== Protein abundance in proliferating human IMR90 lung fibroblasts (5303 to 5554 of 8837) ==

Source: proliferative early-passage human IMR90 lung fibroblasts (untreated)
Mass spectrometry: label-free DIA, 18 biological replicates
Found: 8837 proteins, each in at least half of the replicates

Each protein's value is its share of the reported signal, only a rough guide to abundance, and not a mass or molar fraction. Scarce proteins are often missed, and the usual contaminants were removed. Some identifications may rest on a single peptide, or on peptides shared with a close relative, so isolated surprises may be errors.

Symbol	Accession	Description	Amount (ppm)
PLPP6	Q8IY26	Polyisoprenoid diphosphate/phosphate phosphohydrolase PLPP6	8.2
IGSF8	Q969P0	Immunoglobulin superfamily member 8	8.2
MCFD2	Q8NI22	Multiple coagulation factor deficiency protein 2	8.2
WWC3	Q9ULE0	Protein WWC3	8.2
CBX6	O95503	Chromobox protein homolog 6	8.2
BTBD2	Q9BX70	BTB/POZ domain-containing protein 2	8.2
PPOX	P50336	Protoporphyrinogen oxidase	8.2
FSD1	Q9BTV5	Fibronectin type III and SPRY domain-containing protein 1	8.2
UNG	P13051	Uracil-DNA glycosylase	8.2
NSD3	Q9BZ95	Histone-lysine N-methyltransferase NSD3	8.2
FASTKD5	Q7L8L6	FAST kinase domain-containing protein 5, mitochondrial	8.2
SPATA20	Q8TB22	Spermatogenesis-associated protein 20	8.2
CASTOR2	A6NHX0	Cytosolic arginine sensor for mTORC1 subunit 2	8.2
SEC11C	Q9BY50	Signal peptidase complex catalytic subunit SEC11C	8.2
TRABD	Q9H4I3	TraB domain-containing protein	8.2
KIF20B	Q96Q89	Kinesin-like protein KIF20B	8.1
DUS3L	Q96G46	tRNA-dihydrouridine(47) synthase [NAD(P)(+)]-like	8.1
SPG7	Q9UQ90	Mitochondrial inner membrane m-AAA protease component paraplegin	8.1
TSR2	Q969E8	Pre-rRNA-processing protein TSR2 homolog	8.1
PTPRG	P23470	Receptor-type tyrosine-protein phosphatase gamma	8.1
MEAF6	Q9HAF1	Chromatin modification-related protein MEAF6	8.1
PUS7L	Q9H0K6	Pseudouridylate synthase PUS7L	8.1
KCNMA1	Q12791	Calcium-activated potassium channel subunit alpha-1	8.1
TANC1	Q9C0D5	Protein TANC1	8.1
DOLK	Q9UPQ8	Dolichol kinase	8.1
STX2	P32856	Syntaxin-2	8.1
IFNGR1	P15260	Interferon gamma receptor 1	8.1
DCAF6	Q58WW2	DDB1- and CUL4-associated factor 6	8.1
RABEPK	Q7Z6M1	Rab9 effector protein with kelch motifs	8.1
DDX28	Q9NUL7	Probable ATP-dependent RNA helicase DDX28	8.1
DCAF5	Q96JK2	DDB1- and CUL4-associated factor 5	8.1
PIP5K1C	O60331	Phosphatidylinositol 4-phosphate 5-kinase type-1 gamma	8.1
TBCK	Q8TEA7	TBC domain-containing protein kinase-like protein	8.1
NRBF2	Q96F24	Nuclear receptor-binding factor 2	8.1
MCL1	Q07820	Induced myeloid leukemia cell differentiation protein Mcl-1	8
CMC1	Q7Z7K0	COX assembly mitochondrial protein homolog	8
PHYH	O14832	Phytanoyl-CoA dioxygenase, peroxisomal	8
SLC19A1	P41440	Reduced folate transporter	8
NDUFAF1	Q9Y375	Complex I intermediate-associated protein 30, mitochondrial	8
SLC35A1	P78382	CMP-sialic acid transporter	8
SUMF1	Q8NBK3	Formylglycine-generating enzyme	8
MACO1	Q8N5G2	Macoilin	8
MGST2	Q99735	Microsomal glutathione S-transferase 2	8
HPDL	Q96IR7	4-hydroxyphenylpyruvate dioxygenase-like protein	8
PHKG2	P15735	Phosphorylase b kinase gamma catalytic chain, liver/testis isoform	8
MME	P08473	Neprilysin	8
FNBP1	Q96RU3	Formin-binding protein 1	8
CNOT4	O95628	CCR4-NOT transcription complex subunit 4	8
GATB	O75879	Glutamyl-tRNA(Gln) amidotransferase subunit B, mitochondrial	8
HAX1	O00165	HCLS1-associated protein X-1	8
PLTP	P55058	Phospholipid transfer protein	8
PXMP2	Q9NR77	Peroxisomal membrane protein 2	8
VEZT	Q9HBM0	Vezatin	8
KAT8	Q9H7Z6	Histone acetyltransferase KAT8	8
DGAT1	O75907	Diacylglycerol O-acyltransferase 1	8
RAB31	Q13636	Ras-related protein Rab-31	8
TMEM63A	O94886	Mechanosensitive cation channel TMEM63A	8
AASS	Q9UDR5	Alpha-aminoadipic semialdehyde synthase, mitochondrial	7.9
KLHDC4	Q8TBB5	Kelch domain-containing protein 4	7.9
ACSF2	Q96CM8	Medium-chain acyl-CoA ligase ACSF2, mitochondrial	7.9
VNN1	O95497	Pantetheinase	7.9
CCNL1	Q9UK58	Cyclin-L1	7.9
TYK2	P29597	Non-receptor tyrosine-protein kinase TYK2	7.9
REEP2	Q9BRK0	Receptor expression-enhancing protein 2	7.9
UBIAD1	Q9Y5Z9	UbiA prenyltransferase domain-containing protein 1	7.9
UBTD1	Q9HAC8	Ubiquitin domain-containing protein 1	7.9
C2CD5	Q86YS7	C2 domain-containing protein 5	7.9
ELP4	Q96EB1	Elongator complex protein 4	7.9
TCEAL4	Q96EI5	Transcription elongation factor A protein-like 4	7.9
RALGAPB	Q86X10	Ral GTPase-activating protein subunit beta	7.9
NAXD	Q8IW45	ATP-dependent (S)-NAD(P)H-hydrate dehydratase	7.9
CYB5R4	Q7L1T6	Cytochrome b5 reductase 4	7.9
PNPLA8	Q9NP80	Calcium-independent phospholipase A2-gamma	7.9
STK17A	Q9UEE5	Serine/threonine-protein kinase 17A	7.9
GPD1L	Q8N335	Glycerol-3-phosphate dehydrogenase 1-like protein	7.8
FHIP2B	Q86V87	FHF complex subunit HOOK-interacting protein 2B	7.8
ATRAID	Q6UW56	All-trans retinoic acid-induced differentiation factor	7.8
ANKZF1	Q9H8Y5	tRNA endonuclease ANKZF1	7.8
CGAS	Q8N884	Cyclic GMP-AMP synthase	7.8
CREB3L1	Q96BA8	Cyclic AMP-responsive element-binding protein 3-like protein 1	7.8
LMBRD1	Q9NUN5	Lysosomal cobalamin transport escort protein LMBD1	7.8
IFT122	Q9HBG6	Intraflagellar transport protein 122 homolog	7.8
PI4K2B	Q8TCG2	Phosphatidylinositol 4-kinase type 2-beta	7.8
GPATCH8	Q9UKJ3	G patch domain-containing protein 8	7.8
GEM	P55040	GTP-binding protein GEM	7.8
FBXW8	Q8N3Y1	F-box/WD repeat-containing protein 8	7.8
SLC37A3	Q8NCC5	Sugar phosphate exchanger 3	7.8
DHRS1	Q96LJ7	Dehydrogenase/reductase SDR family member 1	7.8
FBXO21	O94952	F-box only protein 21	7.8
SLC66A2	Q8N2U9	Solute carrier family 66 member 2	7.8
BAP1	Q92560	Ubiquitin carboxyl-terminal hydrolase BAP1	7.8
ORMDL3	Q8N138	ORM1-like protein 3	7.7
KCTD3	Q9Y597	BTB/POZ domain-containing protein KCTD3	7.7
DNAJC15	Q9Y5T4	DnaJ homolog subfamily C member 15	7.7
ASB6	Q9NWX5	Ankyrin repeat and SOCS box protein 6	7.7
ADO	Q96SZ5	2-aminoethanethiol dioxygenase	7.7
PPT2	Q9UMR5	Lysosomal thioesterase PPT2	7.7
LRRC20	Q8TCA0	Leucine-rich repeat-containing protein 20	7.7
TASOR	Q9UK61	Protein TASOR	7.7
KIT	P10721	Mast/stem cell growth factor receptor Kit	7.7
BCAR3	O75815	Breast cancer anti-estrogen resistance protein 3	7.7
SLC16A7	O60669	Monocarboxylate transporter 2	7.7
MICA	Q29983	MHC class I polypeptide-related sequence A	7.7
EDEM1	Q92611	ER degradation-enhancing alpha-mannosidase-like protein 1	7.7
PEX16	Q9Y5Y5	Peroxisomal membrane protein PEX16	7.7
SLC8A1	P32418	Sodium/calcium exchanger 1	7.7
PLAUR	Q03405	Urokinase plasminogen activator surface receptor	7.7
MED24	O75448	Mediator of RNA polymerase II transcription subunit 24	7.6
ARID5B	Q14865	AT-rich interactive domain-containing protein 5B	7.6
ZNF384	Q8TF68	Zinc finger protein 384	7.6
SOS1	Q07889	Son of sevenless homolog 1	7.6
SELENOO	Q9BVL4	Protein adenylyltransferase SelO, mitochondrial	7.6
TP53I11	O14683	Tumor protein p53-inducible protein 11	7.6
CLEC16A	Q2KHT3	Protein CLEC16A	7.6
STARD7	Q9NQZ5	StAR-related lipid transfer protein 7, mitochondrial	7.6
PSMC3IP	Q9P2W1	Homologous-pairing protein 2 homolog	7.6
CACTIN	Q8WUQ7	Splicing factor Cactin	7.6
USP16	Q9Y5T5	Ubiquitin carboxyl-terminal hydrolase 16	7.6
DALRD3	Q5D0E6	DALR anticodon-binding domain-containing protein 3	7.6
FAM8A1	Q9UBU6	Protein FAM8A1	7.6
TUT4	Q5TAX3	Terminal uridylyltransferase 4	7.5
BCL2L12	Q9HB09	Bcl-2-like protein 12	7.5
MEIS1	O00470	Homeobox protein Meis1	7.5
NKIRAS2	Q9NYR9	NF-kappa-B inhibitor-interacting Ras-like protein 2	7.5
ALG12	Q9BV10	Dol-P-Man:Man(7)GlcNAc(2)-PP-Dol alpha-1,6-mannosyltransferase	7.5
RHBDD1	Q8TEB9	Rhomboid-related protein 4	7.5
FBXL3	Q9UKT7	F-box/LRR-repeat protein 3	7.5
SLC35B1	P78383	Solute carrier family 35 member B1	7.5
HACD1	B0YJ81	Very-long-chain (3R)-3-hydroxyacyl-CoA dehydratase 1	7.5
RING1	Q06587	E3 ubiquitin-protein ligase RING1	7.5
TULP3	O75386	Tubby-related protein 3	7.5
TAF6	P49848	Transcription initiation factor TFIID subunit 6	7.5
NFYA	P23511	Nuclear transcription factor Y subunit alpha	7.5
PTPN2	P17706	Tyrosine-protein phosphatase non-receptor type 2	7.5
MIER1	Q8N108	Mesoderm induction early response protein 1	7.5
MAN2C1	Q9NTJ4	Alpha-mannosidase 2C1	7.5
ALDH3A2	P51648	Aldehyde dehydrogenase family 3 member A2	7.5
EIF2AK3	Q9NZJ5	Eukaryotic translation initiation factor 2-alpha kinase 3	7.5
LENG8	Q96PV6	Leukocyte receptor cluster member 8	7.5
EPHA4	P54764	Ephrin type-A receptor 4	7.5
TOR2A	TOR2A		7.5
ARID2	Q68CP9	AT-rich interactive domain-containing protein 2	7.4
SV2A	Q7L0J3	Synaptic vesicle glycoprotein 2A	7.4
LGMN	Q99538	Legumain	7.4
SMG7	Q92540	Nonsense-mediated mRNA decay factor SMG7	7.4
LENG1	Q96BZ8	Leukocyte receptor cluster member 1	7.4
APOD	P05090	Apolipoprotein D	7.4
GPC6	Q9Y625	Glypican-6	7.4
AKR1B10	O60218	Aldo-keto reductase family 1 member B10	7.4
PHF8	Q9UPP1	Histone lysine demethylase PHF8	7.4
SETX	Q7Z333	Probable helicase senataxin	7.4
RNF113A	O15541	E3 ubiquitin-protein ligase RNF113A	7.4
RWDD2B	P57060	RWD domain-containing protein 2B	7.4
MTNAP1	Q9BSJ5	Mitochondrial nucleoid-associated protein 1	7.4
ETS1	P14921	Protein C-ets-1	7.3
FDX2	Q6P4F2	Ferredoxin-2, mitochondrial	7.3
SNX15	Q9NRS6	Sorting nexin-15	7.3
RFLNB	Q8N5W9	Refilin-B	7.3
TAF12	Q16514	Transcription initiation factor TFIID subunit 12	7.3
NUS1	Q96E22	Dehydrodolichyl diphosphate synthase complex subunit NUS1	7.3
CAND2	O75155	Cullin-associated NEDD8-dissociated protein 2	7.3
CHCHD1	Q96BP2	Small ribosomal subunit protein mS37	7.3
DNLZ	Q5SXM8	DNL-type zinc finger protein	7.3
TBX3	O15119	T-box transcription factor TBX3	7.3
DENND10	Q8TCE6	DENN domain-containing protein 10	7.3
TRPM4	Q8TD43	Transient receptor potential cation channel subfamily M member 4	7.3
RNF185	Q96GF1	E3 ubiquitin-protein ligase RNF185	7.3
BACE1	P56817	Beta-secretase 1	7.3
UBR2	Q8IWV8	E3 ubiquitin-protein ligase UBR2	7.3
CIC	Q96RK0	Protein capicua homolog	7.2
MED8	Q96G25	Mediator of RNA polymerase II transcription subunit 8	7.2
RELL1	Q8IUW5	RELT-like protein 1	7.2
DYNC2I2	Q96EX3	Cytoplasmic dynein 2 intermediate chain 2	7.2
FAM83D	Q9H4H8	Protein FAM83D	7.2
FBXO38	Q6PIJ6	F-box only protein 38	7.2
MFSD5	Q6N075	Molybdate-anion transporter	7.2
ASB3	Q9Y575	Ankyrin repeat and SOCS box protein 3	7.2
SDC2	P34741	Syndecan-2	7.2
CRTC1	Q6UUV9	CREB-regulated transcription coactivator 1	7.2
JTB	O76095	Protein JTB	7.2
SECISBP2L	Q93073	Selenocysteine insertion sequence-binding protein 2-like	7.2
FRMD5	Q7Z6J6	FERM domain-containing protein 5	7.2
LRRC42	Q9Y546	Leucine-rich repeat-containing protein 42	7.2
RBM45	Q8IUH3	RNA-binding protein 45	7.1
SCOC	Q9UIL1	Short coiled-coil protein	7.1
ASF1A	Q9Y294	Histone chaperone ASF1A	7.1
PLEKHG2	Q9H7P9	Pleckstrin homology domain-containing family G member 2	7.1
GPX3	P22352	Glutathione peroxidase 3	7.1
TRMT11	Q7Z4G4	tRNA (guanine(10)-N(2))-methyltransferase TRMT11	7.1
IMPACT	Q9P2X3	Protein IMPACT	7.1
MIEN1	Q9BRT3	Migration and invasion enhancer 1	7.1
TUBGCP5	Q96RT8	Gamma-tubulin complex component 5	7.1
DYNC2H1	Q8NCM8	Cytoplasmic dynein 2 heavy chain 1	7.1
R3HCC1L	Q7Z5L2	Coiled-coil domain-containing protein R3HCC1L	7.1
ANKRD54	Q6NXT1	Ankyrin repeat domain-containing protein 54	7.1
JMJD4	Q9H9V9	2-oxoglutarate and iron-dependent oxygenase JMJD4	7.1
PLAT	P00750	Tissue-type plasminogen activator	7.1
LDAF1	Q96B96	Lipid droplet assembly factor 1	7.1
SPIRE1	Q08AE8	Protein spire homolog 1	7
TLK2	Q86UE8	Serine/threonine-protein kinase tousled-like 2	7
NDUFAF7	Q7L592	Protein arginine methyltransferase NDUFAF7, mitochondrial	7
ELP5	Q8TE02	Elongator complex protein 5	7
NANP	Q8TBE9	N-acylneuraminate-9-phosphatase	7
ZNF689	ZNF689		7
KATNB1	Q9BVA0	Katanin p80 WD40 repeat-containing subunit B1	7
XYLT1	Q86Y38	Xylosyltransferase 1	7
POP7	O75817	Ribonuclease P protein subunit p20	7
APTX	Q7Z2E3	Aprataxin	7
TERF2	Q15554	Telomeric repeat-binding factor 2	7
RCOR1	Q9UKL0	REST corepressor 1	7
MCCC1	Q96RQ3	Methylcrotonoyl-CoA carboxylase subunit alpha, mitochondrial	7
PWWP2A	Q96N64	PWWP domain-containing protein 2A	7
DHODH	Q02127	Dihydroorotate dehydrogenase (quinone), mitochondrial	7
KIF3A	Q9Y496	Kinesin-like protein KIF3A	7
CDR2L	Q86X02	Cerebellar degeneration-related protein 2-like	7
HAUS7	Q99871	HAUS augmin-like complex subunit 7	7
RASAL2	Q9UJF2	Ras GTPase-activating protein nGAP	6.9
PLPP1	O14494	Phospholipid phosphatase 1	6.9
NSMAF	Q92636	Protein FAN	6.9
KLHL12	Q53G59	Kelch-like protein 12	6.9
DDX55	Q8NHQ9	ATP-dependent RNA helicase DDX55	6.9
CYTH3	O43739	Cytohesin-3	6.9
TMEM120A	Q9BXJ8	Transmembrane protein 120A	6.9
EHHADH	Q08426	Peroxisomal bifunctional enzyme	6.9
GPATCH11	Q8N954	G patch domain-containing protein 11	6.9
SLC7A6	Q92536	Y+L amino acid transporter 2	6.9
CDAN1	Q8IWY9	Codanin-1	6.9
MRPL51	Q4U2R6	Large ribosomal subunit protein mL51	6.9
PRKAG2	Q9UGJ0	5'-AMP-activated protein kinase subunit gamma-2	6.9
PCDHGA11	Q9Y5H2	Protocadherin gamma-A11	6.9
TRDMT1	O14717	tRNA (cytosine(38)-C(5))-methyltransferase	6.9
SLC12A6	Q9UHW9	Solute carrier family 12 member 6	6.9
PFKFB3	Q16875	6-phosphofructo-2-kinase/fructose-2,6-bisphosphatase 3	6.9
TTC39C	Q8N584	Tetratricopeptide repeat protein 39C	6.9
RELN	P78509	Reelin	6.9
SLC5A6	Q9Y289	Sodium-dependent multivitamin transporter	6.9
MOSPD1	Q9UJG1	Motile sperm domain-containing protein 1	6.9
PDCD2L	Q9BRP1	Programmed cell death protein 2-like	6.8
CACUL1	Q86Y37	CDK2-associated and cullin domain-containing protein 1	6.8
GTPBP8	Q8N3Z3	GTP-binding protein 8	6.8
SEMA4C	Q9C0C4	Semaphorin-4C	6.8
OTUD4	Q01804	OTU domain-containing protein 4	6.8
TUBGCP4	Q9UGJ1	Gamma-tubulin complex component 4	6.8
MTHFS	P49914	5-formyltetrahydrofolate cyclo-ligase	6.8
DTNBP1	Q96EV8	Dysbindin	6.8
DPH1	Q9BZG8	2-(3-amino-3-carboxypropyl)histidine synthase subunit 1	6.8
ZFHX4	Q86UP3	Zinc finger homeobox protein 4	6.8
KLHL9	Q9P2J3	Kelch-like protein 9	6.8
SNX19	Q92543	Sorting nexin-19	6.8
ATF6B	Q99941	Cyclic AMP-dependent transcription factor ATF-6 beta	6.8
TCTN1	Q2MV58	Tectonic-1	6.8
THEM6	Q8WUY1	Protein THEM6	6.8